# Acinetobacter baumannii ppa, Inorganic pyrophosphatase

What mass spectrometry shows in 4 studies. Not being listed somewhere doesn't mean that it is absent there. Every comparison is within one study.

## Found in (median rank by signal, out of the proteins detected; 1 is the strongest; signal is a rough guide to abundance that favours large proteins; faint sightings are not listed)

• cultured cells; rank 230 of 1800 (3 studies, 150 to 400)

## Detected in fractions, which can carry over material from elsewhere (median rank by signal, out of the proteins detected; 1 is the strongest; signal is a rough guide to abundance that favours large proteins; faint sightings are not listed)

• cultured cells, culture medium; rank 240 of 820 (1 study)

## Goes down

• xanthocillin X-resistant mutants vs wild type — Acinetobacter baumannii ATCC 19606 cells — 1.5× (n=4)